Glycodeoxycholic acid 3-sulfate

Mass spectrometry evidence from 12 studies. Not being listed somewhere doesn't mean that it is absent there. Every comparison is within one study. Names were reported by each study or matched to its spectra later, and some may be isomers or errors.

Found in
• blood plasma (Homo sapiens); 8 studies
• blood serum (Homo sapiens); 5 studies
• urine (Homo sapiens); 2 studies
• blood serum (Homo sapiens with Plasmodium falciparum); 1 study

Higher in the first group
• serum of children | Plasmodium falciparum malaria vs before infection | 1.9x (n=99)